## Nucleotides and related metabolites in the heart of sedentary adult female F344 rats

Hearts were taken from adult female Fischer 344 rats that served as sedentary controls in an 8-week treadmill endurance training study; these controls spent short daily sessions on a stationary treadmill. Powdered heart tissue was extracted and a targeted LC-MS/MS panel quantified nucleotides, nucleosides, bases and redox cofactors. The adenine nucleotides ATP, ADP and AMP carry the heart's energy charge, while NAD(H) and NADP(H) are the main redox carriers.

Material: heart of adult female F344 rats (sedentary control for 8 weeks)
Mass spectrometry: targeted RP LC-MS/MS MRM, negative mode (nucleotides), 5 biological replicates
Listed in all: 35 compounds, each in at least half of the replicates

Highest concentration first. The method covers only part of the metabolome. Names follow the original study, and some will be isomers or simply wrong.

ATP
AMP
ADP
NAD+
NADH
GTP
NADPH
UTP
UDP-galactose
CTP
NADP+
GMP
Adenine
GDP
UDP
IMP
UMP
S-AMP
GDP-mannose
CDP
ADP-ribose
Hypoxanthine
CMP
Guanosine
NMN
5'-Methylthioadenosine
dCTP
dATP
dTTP
ZMP
S-Adenosylhomocysteine
PRPP
Guanine
AICAR
XMP

ATP leads the list, followed by AMP, ADP and NAD+, which fits the heavy energy turnover of cardiac muscle. The high AMP probably reflects partly ATP breakdown between excision and freezing, so the adenylate ratios may not match the living heart. Deoxynucleotides such as dATP and dTTP sit near the bottom, consistent with little DNA synthesis in adult heart.